## Nitrogen starvation versus nitrogen-replete control in Arabidopsis thaliana atg8 nine-gene mutant plants (1 to 224 of 2694)

Whole Arabidopsis thaliana plants of a CRISPR/Cas9 mutant labelled as lacking all nine ATG8 genes were compared under nitrogen starvation and nitrogen-replete control conditions. ATG8 is the central ubiquitin-like protein of autophagy, which normally recycles nitrogen from cellular components during deprivation.

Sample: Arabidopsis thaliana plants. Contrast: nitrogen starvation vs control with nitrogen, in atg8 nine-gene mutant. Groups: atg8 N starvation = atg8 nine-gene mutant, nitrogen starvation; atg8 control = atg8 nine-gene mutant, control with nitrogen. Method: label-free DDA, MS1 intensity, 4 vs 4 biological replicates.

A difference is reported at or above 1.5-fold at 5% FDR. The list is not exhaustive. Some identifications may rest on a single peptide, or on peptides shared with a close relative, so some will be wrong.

Of 6199 proteins compared, 1231 were higher and 1463 lower in “atg8 N starvation” than in “atg8 control”.

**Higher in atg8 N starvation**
Symbol,Protein,Factor,Replicates agreeing,q
GLN1-4,Glutamine synthetase cytosolic isozyme 1-4,410-fold,4/4,4e-06
AT4G12290.1,Copper Amine Oxidase,370-fold,4/4,5e-08
SAG12,Senescence-specific cysteine protease SAG12,280-fold,4/4,7e-09
At1g77520,At1g77520,190-fold,4/4,2e-07
LOG2,Probable E3 ubiquitin-protein ligase LOG2,150-fold,4/4,3e-05
CRK10,Cysteine-rich receptor-like protein kinase 10,120-fold,4/4,1e-06
NSP3,Thiohydroximate-O-sulfate sulfur/sulfate-lyase (nitrile-forming) NSP3,97-fold,4/4,6e-08
GLP9,Germin-like protein subfamily 1 member 8,80-fold,4/4,5e-07
GSH3,Probable glutamate dehydrogenase 3,71-fold,4/4,6e-07
PP2A8,Protein PHLOEM PROTEIN 2-LIKE A8,54-fold,4/4,6e-08
VPS60-2,Vacuolar protein sorting-associated protein 60.2,41-fold,4/4,2e-06
UGT72E2,UDP-glycosyltransferase 72E2,38-fold,4/4,7e-08
AMC6,Metacaspase-6,37-fold,4/4,3e-06
TOL9,TOM1-like protein 9,37-fold,4/4,0.0001
UGT72E3,UDP-glycosyltransferase 72E3,35-fold,4/4,2e-06
At5g38020,At5g38020,34-fold,4/4,5e-06
BG2,"Glucan endo-1,3-beta-glucosidase, acidic isoform",29-fold,4/4,0.0001
At5g59540,1-aminocyclopropane-1-carboxylate oxidase homolog 12,25-fold,4/4,0.0002
PARG2,Probable poly(ADP-ribose) glycohydrolase 2,23-fold,4/4,2e-06
PXMT1,Paraxanthine methyltransferase 1,22-fold,4/4,0.0001
At1g61730,Probable transcription factor At1g61730,21-fold,4/4,8e-05
CML35,Probable calcium-binding protein CML35,21-fold,4/4,4e-06
At5g43450,1-aminocyclopropane-1-carboxylate oxidase homolog 10,20-fold,4/4,1e-05
At4g17280,Cytochrome b561 and DOMON domain-containing protein At4g17280,19-fold,4/4,9e-05
At1g08125,S-adenosyl-L-methionine-dependent methyltransferases superfamily protein,19-fold,4/4,1e-06
NPF8.3,Protein NRT1/ PTR FAMILY 8.3,18-fold,4/4,0.002
PER15,Peroxidase 15,18-fold,4/4,7e-07
IPS1,Inositol-3-phosphate synthase isozyme 1,17-fold,4/4,7e-09
At1g72910,"Disease resistance protein, putative",17-fold,4/4,7e-05
ATG4B,Cysteine protease ATG4b,17-fold,4/4,0.0008
AT4G14060.1,,16-fold,4/4,4e-06
AMC9,Metacaspase-9,16-fold,4/4,6e-08
At2g43465,RNA-binding ASCH domain protein,16-fold,4/4,2e-08
AT4G37370.1,"cytochrome P450, family 81, subfamily D, polypeptide 8",16-fold,4/4,6e-05
HHT1,Omega-hydroxypalmitate O-feruloyl transferase,15-fold,4/4,3e-06
GSTU4,Glutathione S-transferase U4,15-fold,4/4,4e-06
AVT6A,Amino acid transporter AVT6A,15-fold,4/4,2e-07
AFB2,Protein AUXIN SIGNALING F-BOX 2,15-fold,3/3,0.001
IPS3,Probable inositol 3-phosphate synthase isozyme 3,15-fold,4/4,7e-09
SRG1,Protein SRG1,14-fold,4/4,2e-07
DEK2,DEK domain-containing chromatin-associated protein 2,14-fold,4/4,0.003
At4g17540,Uncharacterized protein,13-fold,2/2,0.003
UEV1A,Ubiquitin-conjugating enzyme E2 variant 1A,13-fold,4/4,8e-05
AKR4C9,"NADPH-dependent aldo-keto reductase, chloroplastic",13-fold,4/4,3e-08
PUP18,Probable purine permease 18,12-fold,4/4,0.0008
4CL4,4-coumarate--CoA ligase 4,12-fold,4/4,1e-07
At3g24530,AAA-type ATPase family protein / ankyrin repeat family protein,12-fold,2/2,2e-05
GOLS4,Galactinol synthase 4,12-fold,4/4,0.0001
EREL1,PX domain-containing protein EREL1,11-fold,4/4,0.003
At5g24810,ABC1 family protein,11-fold,4/4,9e-06
UGT87A2,UDP-glycosyltransferase 87A2,11-fold,4/4,1e-08
GSTU22,Glutathione S-transferase U22,11-fold,4/4,5e-07
At4g30490,AFG1-like ATPase family protein,11-fold,4/4,0.01
MES15,"Putative methylesterase 15, chloroplastic",11-fold,4/4,3e-08
PAL1,Phenylalanine ammonia-lyase 1,11-fold,4/4,3e-08
GLN1-1,Glutamine synthetase cytosolic isozyme 1-1,11-fold,4/4,2e-08

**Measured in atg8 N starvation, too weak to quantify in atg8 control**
Gene,Name,Replicates detected
NIT4,Bifunctional nitrilase/nitrile hydratase NIT4,4/4
CAD8,Cinnamyl alcohol dehydrogenase 8,4/4
AMT1-1,Ammonium transporter 1 member 1,4/4
RABE1D,Ras-related protein RABE1d,4/4
RABA1E,Ras-related protein RABA1e,4/4
RNS1,Ribonuclease 1,4/4
AOX3,"Ubiquinol oxidase 3, mitochondrial",4/4
LHT1,Lysine histidine transporter 1,4/4
At1g31130,Polyadenylate-binding protein 1-B-binding protein,4/4
At3g60420,Phosphoglycerate mutase family protein,4/4
At5g07475,At5g07475,4/4
UGT90A1,UDP-glycosyltransferase 90A1,4/4
DUR3,Urea-proton symporter DUR3,4/4
AT2G39210.1,PICLORAM RESISTANT30,4/4
At4g20390,CASP-like protein 1B2,4/4
DRT111,DNA-damage-repair/toleration protein 111,4/4
NRT3.1,High-affinity nitrate transporter 3.1,4/4
At1g51890,Probable LRR receptor-like protein kinase At1g51890,4/4
At2g30710,Expressed protein,4/4
PELPK1,Protein PELPK1,4/4
GSTU28,Glutathione S-transferase U28,4/4
TRZ1,tRNase Z TRZ1,4/4
AT3G25830.1,"terpene synthase-like sequence-1,8-cineole",4/4
At3g28510,AAA-ATPase At3g28510,4/4
GPT2,"Glucose-6-phosphate/phosphate translocator 2, chloroplastic",4/4
SOBIR1,Leucine-rich repeat receptor-like serine/threonine/tyrosine-protein kinase SOBIR1,4/4
GGH3,Probable gamma-glutamyl hydrolase 3,4/4
At2g04170,TRAF-like family protein,4/4
At1g14120,Auxin Oxidase,4/4
LRR1,Leucine-rich repeat protein 1,4/4
MET3,DNA (cytosine-5)-methyltransferase 3,4/4
PAE9,Pectin acetylesterase 9,4/4
At1g29025,Calcium-binding EF-hand family protein,4/4
At5g17570,TatD related DNase,4/4
CXE18,Probable carboxylesterase 18,4/4
At4g03480,Ankyrin repeat family protein,4/4
At4g24590,(thale cress) hypothetical protein,4/4
TYRAAT1,"Arogenate dehydrogenase 1, chloroplastic",4/4
FMOGS-OX2,Flavin-containing monooxygenase FMO GS-OX2,4/4
ALA11,Probable phospholipid-transporting ATPase 11,4/4
At1g80130,F18B13.21 protein,4/4
RGTB2,Geranylgeranyl transferase type-2 subunit beta 2,4/4
BGAL3,Beta-galactosidase 3,4/4
AT5G46870.2,,4/4
MPT2,"Mitochondrial phosphate carrier protein 2, mitochondrial",4/4
At4g24160,1-acylglycerol-3-phosphate O-acyltransferase,4/4
TAR4,Tryptophan aminotransferase-related protein 4,4/4
PME51,Probable pectinesterase/pectinesterase inhibitor 51,4/4
At1g27170,Disease resistance protein,4/4
At1g27385,Uncharacterized protein At1g27385,4/4
3BETAHSD/D1,3beta-hydroxysteroid-dehydrogenase/decarboxylase isoform 1,4/4
RDR5,Probable RNA-dependent RNA polymerase 5,4/4
At1g03400,1-aminocyclopropane-1-carboxylate oxidase homolog 4,4/4
ML2,Protein MEI2-like 2,4/4
ICS1,"Isochorismate synthase 1, chloroplastic",4/4
SSL6,Protein STRICTOSIDINE SYNTHASE-LIKE 6,4/4

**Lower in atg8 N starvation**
Gene,Description,Factor,Replicates agreeing,q
IPT9,tRNA dimethylallyltransferase 9,350-fold,2/2,1e-07
AT4G39040.1,CRM family member subfamily 4,230-fold,4/4,1e-06
At4g26370,Antitermination NusB domain-containing protein,160-fold,2/2,1e-06
AT3G04260.1,"plastid transcriptionally active 3, PIGMENT DEFECTIVE 324",140-fold,4/4,2e-06
KELP,RNA polymerase II transcriptional coactivator KELP,100-fold,4/4,1e-06
GNAT9,GCN5-related N-acetyltransferase 9,73-fold,4/4,3e-08
MURE,"UDP-N-acetylmuramoyl-L-alanyl-D-glutamate--2,6-diaminopimelate ligase MurE homolog, chloroplastic",67-fold,3/3,1e-05
At4g25730,tRNA methyltransferase 7b,65-fold,2/2,0.007
AGP31,Non-classical arabinogalactan protein 31,50-fold,4/4,2e-06
rpoC1,DNA-directed RNA polymerase subunit beta',47-fold,3/3,6e-05
At2g45180,At2g45180,46-fold,4/4,4e-07
CHLH,"Magnesium-chelatase subunit ChlH, chloroplastic",44-fold,4/4,1e-07
CP29A,"29 kDa ribonucleoprotein, chloroplastic",38-fold,4/4,2e-07
PRORP1,"Proteinaceous RNase P 1, chloroplastic/mitochondrial",38-fold,4/4,0.0008
At4g17560,Large ribosomal subunit protein bL19cz,37-fold,4/4,0.0002
At5g19750,Peroxisomal membrane 22 kDa (Mpv17/PMP22) family protein,36-fold,3/3,1e-05
UGE3,Bifunctional UDP-glucose 4-epimerase and UDP-xylose 4-epimerase 3,36-fold,2/2,1e-05
SCPL34,Serine carboxypeptidase-like 34,33-fold,4/4,1e-07
PDF1B,"Peptide deformylase 1B, chloroplastic/mitochondrial",31-fold,4/4,5e-07
EMB2761,"Threonine--tRNA ligase, chloroplastic/mitochondrial 2",31-fold,2/2,9e-06
PTAC2,"Pentatricopeptide repeat-containing protein At1g74850, chloroplastic",29-fold,4/4,1e-07
RRA3,Arabinosyltransferase RRA3,29-fold,4/4,0.0001
HEXO3,Beta-hexosaminidase 3,27-fold,2/2,7e-07
RFS2,Probable galactinol--sucrose galactosyltransferase 2,27-fold,4/4,0.003
At3g21300,tRNA methyltransferase 2a,27-fold,3/3,1e-06
PAP8,"Probable plastid-lipid-associated protein 8, chloroplastic",27-fold,4/4,1e-05
FAD7,"sn-2 acyl-lipid omega-3 desaturase (ferredoxin), chloroplastic",25-fold,2/2,2e-05
At5g15320,ATP synthase E chain,23-fold,4/4,2e-07
GLUTRBP,"Glutamyl-tRNA reductase-binding protein, chloroplastic",23-fold,3/3,9e-05
RH3,"DEAD-box ATP-dependent RNA helicase 3, chloroplastic",23-fold,4/4,9e-08
DGR2,"Protein DUF642 L-GALACTONO-1,4-LACTONE-RESPONSIVE GENE 2",22-fold,4/4,4e-08
At3g22120,cell wall-plasma membrane linker protein,22-fold,4/4,2e-06
At3g12080,embryo defective 2738,21-fold,3/3,3e-05
At5g46580,"Pentatricopeptide repeat-containing protein At5g46580, chloroplastic",21-fold,4/4,7e-07
TIC62,"Protein TIC 62, chloroplastic",21-fold,4/4,2e-05
At2g39670,Radical SAM superfamily protein,20-fold,4/4,0.0002
At5g46420,Uncharacterized protein At5g46420,18-fold,4/4,3e-08
At1g62780,"Dimethylallyl, adenosine tRNA methylthiotransferase",18-fold,4/4,4e-08
SBT2.3,Subtilisin-like protease SBT2.3,18-fold,4/4,2e-08
REC3,Protein REDUCED CHLOROPLAST COVERAGE 3,18-fold,4/4,0.0006
At1g60000,AT1G60000 protein,16-fold,4/4,2e-07
At3g58660,(thale cress) hypothetical protein,16-fold,4/4,6e-07
ASN1,Asparagine synthetase [glutamine-hydrolyzing] 1,16-fold,4/4,4e-07
NOP2A,25S rRNA (cytosine-C(5))-methyltransferase NOP2A,16-fold,3/3,6e-08
IJ,"Protein Iojap, chloroplastic",16-fold,4/4,4e-08
PORB,"Protochlorophyllide reductase B, chloroplastic",16-fold,4/4,1e-06
At1g15730,At1g15730/F7H2_7,16-fold,4/4,0.003
RFS6,Probable galactinol--sucrose galactosyltransferase 6,15-fold,4/4,7e-09
At3g18390,embryo defective 1865,15-fold,4/4,0.001
THO2,THO complex subunit 2,15-fold,4/4,4e-06
RH47,"DEAD-box ATP-dependent RNA helicase 47, mitochondrial",15-fold,3/3,2e-07
At3g07670,Rubisco methyltransferase family protein,15-fold,3/3,4e-07
NEET,CDGSH iron-sulfur domain-containing protein NEET,15-fold,4/4,1e-05
APG3,"Peptide chain release factor APG3, chloroplastic",15-fold,4/4,3e-08
AT3G49990.1,,15-fold,3/3,0.003
At4g36140,Disease resistance protein RRS1,15-fold,4/4,4e-06

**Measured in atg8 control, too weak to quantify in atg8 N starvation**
Id,Name,Replicates detected
At4g01037,"Protein WHAT'S THIS FACTOR 1 homolog, chloroplastic",4/4
STY46,Serine/threonine-protein kinase STY46,4/4
PUMPKIN,"Uridylate kinase PUMPKIN, chloroplastic",4/4
rpoC2,DNA-directed RNA polymerase subunit beta'',4/4
SDH7B,"Succinate dehydrogenase subunit 7B, mitochondrial",4/4
ORRM6,"Organelle RRM domain-containing protein 6, chloroplastic",4/4
RNC1,"Ribonuclease III domain-containing protein RNC1, chloroplastic",4/4
At5g33406,HAT dimerization domain-containing protein / transposase-like protein,4/4
At1g06760,Histone H1.1,4/4
AT1G70200.1,HIGH PHOTOSYNTHETIC EFFICIENCY 1,4/4
At1g33811,GDSL esterase/lipase At1g33811,4/4
AT5G57860.2,,4/4
AT2G32180.1,plastid transcriptionally active 18,4/4
At4g25620,At4g25620,4/4
SVR1,"Putative ribosomal large subunit pseudouridine synthase SVR1, chloroplastic",4/4
At3g53630,GUN1-INTERACTING PROTEIN 1,4/4
At1g30730,Berberine bridge enzyme-like 11,4/4
At1g53900,Translation initiation factor eIF2B subunit alpha,4/4
At4g13160,At4g13160,4/4
EMB2750,"Pentatricopeptide repeat-containing protein At3g06430, chloroplastic",4/4
PER8,Peroxidase 8,4/4
At3g27180,At3g27180,4/4
ndhO,"NAD(P)H-quinone oxidoreductase subunit O, chloroplastic",4/4
AT5G11480.1,,4/4
CCZ1A,Vacuolar fusion protein CCZ1 homolog A,4/4
RNE,"Ribonuclease E/G-like protein, chloroplastic",4/4
At3g23450,Uncharacterized protein At3g23450,4/4
At3g01630,Uncharacterized protein At3g01630,4/4
DCL,"Protein DCL homolog, chloroplastic",4/4
At2g44510,Protein BCCIP homolog,4/4
At1g48570,RanBP2-type domain-containing protein,4/4
AT3G13180.1,tRNA methyltransferase 4e,4/4
STR15,"Rhodanese-like domain-containing protein 15, chloroplastic",4/4
At5g26880,AGAMOUS-like 26,4/4
At5g52960,(thale cress) hypothetical protein,4/4
ROSY1,MD-2-related lipid-recognition protein ROSY1,4/4
EMB1417,Pentatricopeptide repeat-containing protein At4g21190,4/4
CuAOgamma2,Amine oxidase [copper-containing] gamma 2,4/4
At3g12345,(thale cress) hypothetical protein,4/4
At4g00780,MATH domain-containing protein,4/4
At4g34290,(thale cress) hypothetical protein,4/4
AT3G57000.1,,4/4
AT4G39960.2,DNA J protein A5,4/4
BRM,ATP-dependent helicase BRM,4/4
At1g09390,GDSL esterase/lipase At1g09390,4/4
TIC22L,"Protein TIC 22-like, chloroplastic",4/4
At4g04940,Transducin family protein / WD-40 repeat family protein,4/4
At1g30240,Uncharacterized protein At1g30240,4/4
EXO,Protein EXORDIUM,4/4
BGAL10,Beta-galactosidase 10,4/4
PP7,Serine/threonine-protein phosphatase 7,4/4
At3g13150,Pentatricopeptide repeat-containing protein At3g13150,4/4
At1g41830,"SKU5-similar 6, SKU5 SIMILAR 6",4/4
At1g29320,At1g29320,4/4
CPN60B4,"Chaperonin 60 subunit beta 4, chloroplastic",4/4
RH21,DEAD-box ATP-dependent RNA helicase 21,4/4

Nitrogen-scavenging and senescence proteins rise most: GLN1-4, copper amine oxidase and SAG12 increase several hundredfold, and glutamate dehydrogenase 3 about 70-fold. The ammonium transporter AMT1-1, the urea transporter DUR3 and the amino acid transporter LHT1 were detected only under starvation. Plastid transcription components fall, including the RNA polymerase subunit rpoC1 and PTAC proteins, and rpoC2 was not detected under starvation.